# TEL2 (Telomere length regulation protein TEL2), Saccharomyces cerevisiae

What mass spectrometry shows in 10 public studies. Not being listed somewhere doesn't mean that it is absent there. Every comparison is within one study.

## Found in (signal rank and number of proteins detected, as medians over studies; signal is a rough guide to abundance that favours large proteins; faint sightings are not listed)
- cultured cells | rank 2800 of 4200 (9 studies, middle half 2200 to 2900)

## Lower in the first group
- Saccharomyces cerevisiae chemostat cultures at dilution rate 0.2 per hour | nitrogen limitation (C/N 50) vs carbon limitation | 1.5x (n=2)
- W303 Saccharomyces cerevisiae cells synchronized in G1 with alpha factor and released | nocodazole mitotic arrest (90 min) vs early S-phase (30 min) after release from G1 | 1.4x (n=3)